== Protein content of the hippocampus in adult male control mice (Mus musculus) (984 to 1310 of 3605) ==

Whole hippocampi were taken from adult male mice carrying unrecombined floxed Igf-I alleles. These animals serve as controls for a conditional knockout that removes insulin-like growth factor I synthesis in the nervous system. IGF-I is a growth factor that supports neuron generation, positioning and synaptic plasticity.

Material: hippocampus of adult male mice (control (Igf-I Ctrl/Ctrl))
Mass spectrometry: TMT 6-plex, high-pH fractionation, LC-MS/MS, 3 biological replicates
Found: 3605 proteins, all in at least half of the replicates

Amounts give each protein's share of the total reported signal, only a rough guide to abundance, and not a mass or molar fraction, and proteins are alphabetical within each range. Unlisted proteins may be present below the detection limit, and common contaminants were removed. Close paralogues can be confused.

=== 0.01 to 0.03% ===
Acadl (Long-chain specific acyl-CoA dehydrogenase, mitochondrial); Aco1 (Cytoplasmic aconitate hydratase); Acot13 (Acyl-coenzyme A thioesterase 13); Acsbg1 (Long-chain-fatty-acid--CoA ligase ACSBG1); Actr3b (Actin-related protein 3B); Adprh (ADP-ribosylhydrolase ARH1); Afdn (Afadin); Afg3l2 (Mitochondrial inner membrane m-AAA protease component AFG3L2); Agap2 (Arf-GAP with GTPase, ANK repeat and PH domain-containing protein 2); Agap3 (Arf-GAP with GTPase, ANK repeat and PH domain-containing protein 3); Agk (Acylglycerol kinase, mitochondrial); Agl (Glycogen debranching enzyme); Ahi1 (Jouberin); Ahnak (AHNAK nucleoprotein); Aifm1 (Apoptosis-inducing factor 1, mitochondrial); Ak5 (Adenylate kinase isoenzyme 5); Aldh1a1 (Aldehyde dehydrogenase 1A1); Alg2 (Alpha-1,3/1,6-mannosyltransferase ALG2); Ap1m1 (AP-1 complex subunit mu-1); Ap3m2 (AP-3 complex subunit mu-2); Apoo (MICOS complex subunit Mic26); Arcn1 (Coatomer subunit delta).
Arfgef2 (Brefeldin A-inhibited guanine nucleotide-exchange protein 2); Arrb1 (Beta-arrestin-1); Atcay (Caytaxin); Atox1 (Copper transport protein ATOX1); Bphl (Serine hydrolase BPHL); Brsk1 (Serine/threonine-protein kinase BRSK1); Brsk2 (Serine/threonine-protein kinase BRSK2); Bsg (Basigin); Btf3 (Transcription factor BTF3); C1qbp (Complement component 1 Q subcomponent-binding protein, mitochondrial); C2cd2l (Phospholipid transfer protein C2CD2L); Cacnb3 (Voltage-dependent L-type calcium channel subunit beta-3); Cacnb4 (Voltage-dependent L-type calcium channel subunit beta-4); Cacng8 (Voltage-dependent calcium channel gamma-8 subunit); Cacybp (Calcyclin-binding protein); Cbr3 (Carbonyl reductase [NADPH] 3); Cdc42bpb (Serine/threonine-protein kinase MRCK beta); Cep170 (Centrosomal protein of 170 kDa); Cfl2 (Cofilin-2); Ckap5 (Cytoskeleton-associated protein 5); Clec16a (Protein CLEC16A); Clic4 (Chloride intracellular channel protein 4).
Cnbp (CCHC-type zinc finger nucleic acid binding protein); Cndp2 (Cytosolic non-specific dipeptidase); Cntnap2 (Contactin-associated protein-like 2); Copg1 (Coatomer subunit gamma-1); Cops7a (COP9 signalosome complex subunit 7a); Cox6a1 (Cytochrome c oxidase subunit 6A1, mitochondrial); Cracdl (Capping protein inhibiting regulator of actin like); Csnk2a1 (Casein kinase II subunit alpha); Csnk2b (Casein kinase II subunit beta); Cst3 (Cystatin-C); Cttnbp2 (Cortactin-binding protein 2); Cul1 (Cullin-1); Cyfip1 (Cytoplasmic FMR1-interacting protein 1); Dclk2 (Serine/threonine-protein kinase DCLK2); Dgkb (Diacylglycerol kinase beta); Dip2b (Disco-interacting protein 2 homolog B); Dlgap3 (Disks large-associated protein 3); Dmtn (Dematin); Dync1i2 (Cytoplasmic dynein 1 intermediate chain 2); Dynlrb1 (Dynein light chain roadblock-type 1); Efhd2 (EF-hand domain-containing protein D2); Eif2s1 (Eukaryotic translation initiation factor 2 subunit 1).
Eif4g3 (Eukaryotic translation initiation factor 4 gamma 3); Eif5a (Eukaryotic translation initiation factor 5A-1); Elavl1 (ELAV-like protein 1); Elavl2/Elavl4 (ELAV-like protein 2); Elp1 (Elongator complex protein 1); Ensa (Alpha-endosulfine); Epdr1 (Mammalian ependymin-related protein 1); Erlin2 (Erlin-2); Ermn (Ermin); Erp44 (Endoplasmic reticulum resident protein 44); Fah (Fumarylacetoacetase); Fam162a (Protein FAM162A); Fdps (Farnesyl pyrophosphate synthase); Fech (Ferrochelatase, mitochondrial); Fgf12/Fgf14 (Fibroblast growth factor 12); Fkbp1a (Peptidyl-prolyl cis-trans isomerase FKBP1A); Fkbp3 (Peptidyl-prolyl cis-trans isomerase FKBP3); Fkbp8 (Peptidyl-prolyl cis-trans isomerase FKBP8); Fus (RNA-binding protein FUS); G3bp2 (Ras GTPase-activating protein-binding protein 2); Gabarapl2 (Gamma-aminobutyric acid receptor-associated protein-like 2); Gabrb2 (Gamma-aminobutyric acid receptor subunit beta-2).
Gad1 (Glutamate decarboxylase 1); Gcn1 (Stalled ribosome sensor GCN1); Gdap1 (Ganglioside-induced differentiation-associated protein 1); Gdap1l1 (Ganglioside-induced differentiation-associated protein 1-like 1); Get3 (ATPase GET3); Ggt7 (Glutathione hydrolase 7); Git1 (ARF GTPase-activating protein GIT1); Gja1 (Gap junction alpha-1 protein); Glrx3 (Glutaredoxin-3); Gmpr (GMP reductase 1); Gna13 (Guanine nucleotide-binding protein subunit alpha-13); Gnal (Guanine nucleotide-binding protein G(olf) subunit alpha); Gria3 (Glutamate receptor 3); Grm3 (Metabotropic glutamate receptor 3); Grpel1 (GrpE protein homolog 1, mitochondrial); Gsn (Gelsolin); Gstz1 (Maleylacetoacetate isomerase); Gucy1b1 (Guanylate cyclase soluble subunit beta-1); Hadh (Hydroxyacyl-coenzyme A dehydrogenase, mitochondrial); Hapln2 (Hyaluronan and proteoglycan link protein 2); Hibadh (3-hydroxyisobutyrate dehydrogenase, mitochondrial); Hibch (3-hydroxyisobutyryl-CoA hydrolase, mitochondrial).
Hnrnpab (Heterogeneous nuclear ribonucleoprotein A/B); Hnrnpdl (Heterogeneous nuclear ribonucleoprotein D-like); Homer2 (Homer protein homolog 2); Hpcal4 (Hippocalcin-like protein 4); Huwe1 (E3 ubiquitin-protein ligase HUWE1); Ilf2 (Interleukin enhancer-binding factor 2); Itpr1 (Inositol 1,4,5-trisphosphate-gated calcium channel ITPR1); Itsn1 (Intersectin-1); Kars1 (Lysine--tRNA ligase); Kgd4 (Alpha-ketoglutarate dehydrogenase component 4); Khsrp (Far upstream element-binding protein 2); Kif2a (Kinesin-like protein KIF2A); Lancl2 (LanC-like protein 2); Lcmt1 (Leucine carboxyl methyltransferase 1); Lgalsl (Galectin-related protein); Macroh2a1 (Core histone macro-H2A.1); Maoa (Amine oxidase [flavin-containing] A); Map7d2 (MAP7 domain-containing protein 2); Mapre1 (Microtubule-associated protein RP/EB family member 1); Mark1 (Serine/threonine-protein kinase MARK1); Mau2 (MAU2 chromatid cohesion factor homolog); Mcee (Methylmalonyl-CoA epimerase, mitochondrial).
Me3 (NADP-dependent malic enzyme, mitochondrial); Mfn2 (Mitofusin-2); Mpst (3-mercaptopyruvate sulfurtransferase); Mpz (Myelin protein P0); Mtch1 (Mitochondrial carrier homolog 1); Mtnd5 (NADH-ubiquinone oxidoreductase chain 5); Myo18a (Unconventional myosin-XVIIIa); Nampt (Nicotinamide phosphoribosyltransferase); Nap1l1 (Nucleosome assembly protein 1-like 1); Ncald (Neurocalcin-delta); Ncam2 (Neural cell adhesion molecule 2); Ndrg3 (Protein NDRG3); Ndufa13 (NADH dehydrogenase [ubiquinone] 1 alpha subcomplex subunit 13); Ndufa6 (NADH dehydrogenase [ubiquinone] 1 alpha subcomplex subunit 6); Ndufb11 (NADH dehydrogenase [ubiquinone] 1 beta subcomplex subunit 11, mitochondrial); Ndufb3 (NADH dehydrogenase [ubiquinone] 1 beta subcomplex subunit 3); Ndufb5 (NADH dehydrogenase [ubiquinone] 1 beta subcomplex subunit 5, mitochondrial); Ndufc2 (NADH dehydrogenase [ubiquinone] 1 subunit C2); Nectin1 (Nectin-1); Nf1 (Neurofibromin); Ngef (Ephexin-1); Nlgn2 (Neuroligin-2).
Nmral1 (NmrA-like family domain-containing protein 1); Nos1 (Nitric oxide synthase 1); Nova2 (RNA-binding protein Nova-2); Nrxn1 (Neurexin-1); Nt5dc3 (5'-nucleotidase domain-containing protein 3); Oat (Ornithine aminotransferase, mitochondrial); Omg (Oligodendrocyte-myelin glycoprotein); Paics (Bifunctional phosphoribosylaminoimidazole carboxylase/phosphoribosylaminoimidazole succinocarboxamide synthetase); Pcca (Propionyl-CoA carboxylase alpha chain, mitochondrial); Pck2 (Phosphoenolpyruvate carboxykinase [GTP], mitochondrial); Pcp4l1 (Purkinje cell protein 4-like protein 1); Pdcd5 (Programmed cell death protein 5); Pdia4 (Protein disulfide-isomerase A4); Pdk3 ([Pyruvate dehydrogenase (acetyl-transferring)] kinase isozyme 3, mitochondrial); Pfdn6 (Prefoldin subunit 6); Pgp (Glycerol-3-phosphate phosphatase); Plaa (Phospholipase A-2-activating protein); Ppib (Peptidyl-prolyl cis-trans isomerase B); Ppm1h (Protein phosphatase 1H); Ppp1cb (Serine/threonine-protein phosphatase PP1-beta catalytic subunit); Ppp1r12a (Protein phosphatase 1 regulatory subunit 12A); Ppp2r5d (Serine/threonine-protein phosphatase 2A 56 kDa regulatory subunit).
Ppp2r5e (Serine/threonine-protein phosphatase 2A 56 kDa regulatory subunit epsilon isoform); Ppp6c (Serine/threonine-protein phosphatase 6 catalytic subunit); Prep (Prolyl endopeptidase); Prepl (Prolyl endopeptidase-like); Prpsap2 (Phosphoribosyl pyrophosphate synthase-associated protein 2); Prxl2a (Peroxiredoxin-like 2A); Prxl2b (Prostamide/prostaglandin F synthase); Psip1 (PC4 and SFRS1-interacting protein); Psma3 (Proteasome subunit alpha type-3); Psmb1 (Proteasome subunit beta type-1); Psmb3 (Proteasome subunit beta type-3); Psmb6 (Proteasome subunit beta type-6); Psmb7 (Proteasome subunit beta type-7); Psmc6 (26S proteasome regulatory subunit 10B); Psmd4 (26S proteasome non-ATPase regulatory subunit 4); Psmd7 (26S proteasome non-ATPase regulatory subunit 7); Psmd8 (26S proteasome non-ATPase regulatory subunit 8); Pspc1 (Paraspeckle component 1); Ptma (Prothymosin alpha); Ptpn11 (Tyrosine-protein phosphatase non-receptor type 11); Ptprs (Receptor-type tyrosine-protein phosphatase S); Pvalb (Parvalbumin alpha).
Rab18 (Ras-related protein Rab-18); Rab35 (Ras-related protein Rab-35); Rabggta (Geranylgeranyl transferase type-2 subunit alpha); Rangap1 (Ran GTPase-activating protein 1); Rap1gap (Rap1 GTPase-activating protein 1); Rbbp9 (Serine hydrolase RBBP9); Rcn2 (Reticulocalbin-2); Rheb (GTP-binding protein Rheb); Rhoa/Rhoc (Transforming protein RhoA); Rnh1 (Ribonuclease inhibitor); Rogdi (Protein rogdi homolog); Rpl11 (Large ribosomal subunit protein uL5); Rpl12 (Large ribosomal subunit protein uL11); Rpl15 (Large ribosomal subunit protein eL15); Rpl17 (Large ribosomal subunit protein uL22); Rpl21 (Large ribosomal subunit protein eL21); Rpl7 (Large ribosomal subunit protein uL30); Rpn1 (Dolichyl-diphosphooligosaccharide--protein glycosyltransferase subunit 1); Rps13 (Small ribosomal subunit protein uS15); Rps18 (Small ribosomal subunit protein uS13); Rps23 (Small ribosomal subunit protein uS12); Rps25 (Small ribosomal subunit protein eS25).
Rps6 (Small ribosomal subunit protein eS6); Sacm1l (Phosphatidylinositol-3-phosphatase SAC1); Scai (Protein SCAI); Scp2 (Sterol carrier protein 2); Sec22b (Vesicle-trafficking protein SEC22b); Septin11 (Septin-11); Serpinb1a (Leukocyte elastase inhibitor A); Set (Protein SET); Sh3bgrl2 (SH3 domain-binding glutamic acid-rich-like protein 2); Sh3gl3 (Endophilin-A3); Shank1 (SH3 and multiple ankyrin repeat domains protein 1); Shank2 (SH3 and multiple ankyrin repeat domains protein 2); Sik3 (Serine/threonine-protein kinase SIK3); Sipa1l1 (Signal-induced proliferation-associated 1-like protein 1); Slc4a10 (Sodium-driven chloride bicarbonate exchanger); Slc6a17 (Sodium-dependent neutral amino acid transporter SLC6A17); Slc6a7 (Sodium-dependent proline transporter); Slc7a8 (Large neutral amino acids transporter small subunit 2); Snx1 (Sorting nexin-1); Snx12 (Sorting nexin-12); Srgap3 (SLIT-ROBO Rho GTPase-activating protein 3); Srm (Spermidine synthase).
Srsf2 (Serine/arginine-rich splicing factor 2); Srsf7 (Serine/arginine-rich splicing factor 7); Strn4 (Striatin-4); Stx12 (Syntaxin-12); Suclg2 (Succinate--CoA ligase [GDP-forming] subunit beta, mitochondrial); Sugt1 (Protein SGT1 homolog); Syngr3 (Synaptogyrin-3); Syt7 (Synaptotagmin-7); Tagln (Transgelin); Tardbp (TAR DNA-binding protein 43); Tbcb (Tubulin-folding cofactor B); Tfg (TFG protein); Timm9 (Mitochondrial import inner membrane translocase subunit Tim9); Tln1 (Talin-1); Tmem30a (Cell cycle control protein 50A); Tmem65 (Transmembrane protein 65); Tmsb4x (Thymosin beta-4); Tnik (Traf2 and NCK-interacting protein kinase); Tpd52 (Tumor protein D52); Tpp1 (Tripeptidyl-peptidase 1); Trappc2 (Trafficking protein particle complex subunit 2); Trim28 (Transcription intermediary factor 1-beta).
Trio (Triple functional domain protein); Tspan7 (Tetraspanin-7); Ttc7b (Tetratricopeptide repeat protein 7B); Ttyh1 (Protein tweety homolog 1); Tuba8 (Tubulin alpha-8 chain); Ubap2l (Ubiquitin-associated protein 2-like); Ube2d2 (Ubiquitin-conjugating enzyme E2 D2); Ube2o ((E3-independent) E2 ubiquitin-conjugating enzyme UBE2O); Ubr4 (E3 ubiquitin-protein ligase UBR4); Uchl3/Uchl4 (Ubiquitin carboxyl-terminal hydrolase isozyme L3); Usp7 (Ubiquitin carboxyl-terminal hydrolase 7); Vars1 (Valine--tRNA ligase); Vbp1 (Prefoldin subunit 3); Vps13c (Intermembrane lipid transfer protein VPS13C); Vps26b (Vacuolar protein sorting-associated protein 26B); Vps52 (Vacuolar protein sorting-associated protein 52 homolog); Wasf3 (Actin-binding protein WASF3); Wdr47 (WD repeat-containing protein 47); Ywhab (14-3-3 protein beta/alpha).

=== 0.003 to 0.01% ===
Abi2 (Abl interactor 2); Anxa11 (Annexin A11); Asah1 (Acid ceramidase); Atp6v1f (V-type proton ATPase subunit F); Capza1 (F-actin-capping protein subunit alpha-1); Chgb (Secretogranin-1); Chmp5 (Charged multivesicular body protein 5); Clybl (Citramalyl-CoA lyase, mitochondrial); Crocc (Rootletin); Cryl1 (Lambda-crystallin homolog); Cyb5a (Cytochrome b5); Dnaja2 (DnaJ homolog subfamily A member 2); Dnpep (Aspartyl aminopeptidase); Fahd1 (Oxaloacetate tautomerase FAHD1, mitochondrial); Flna (Filamin-A); Gltp (Glycolipid transfer protein); Gna11 (Guanine nucleotide-binding protein subunit alpha-11); Gpx4 (Phospholipid hydroperoxide glutathione peroxidase GPX4).
H1-2 (Histone H1.2); H2az2/H2az1 (Histone H2A.V); Hdgfl3 (Hepatoma-derived growth factor-related protein 3); Hgs (Hepatocyte growth factor-regulated tyrosine kinase substrate); Hycc2 (Hyccin 2); Mpi (Mannose-6-phosphate isomerase); Naca (Nascent polypeptide-associated complex subunit alpha); Naxe (NAD(P)H-hydrate epimerase); Nceh1 (Neutral cholesterol ester hydrolase 1); Nudt11/Nudt10 (Diphosphoinositol polyphosphate phosphohydrolase 3-beta); Pcbp2 (Poly(rC)-binding protein 2); Psmb4 (Proteasome subunit beta type-4); Psmd14 (26S proteasome non-ATPase regulatory subunit 14); Psmd5 (26S proteasome non-ATPase regulatory subunit 5); Purb (Transcriptional regulator protein Pur-beta); Rap2b (Ras-related protein Rap-2b); Rasa3 (Ras GTPase-activating protein 3); Rhot1 (Mitochondrial Rho GTPase 1).
Rpl23a (Large ribosomal subunit protein uL23); Rps16 (Small ribosomal subunit protein uS9); Sae1 (SUMO-activating enzyme subunit 1); Snx6 (Sorting nexin-6); Tollip (Toll-interacting protein); Tpm4 (Tropomyosin alpha-4 chain); Ubxn6 (UBX domain-containing protein 6); Vps51 (Vacuolar protein sorting-associated protein 51 homolog).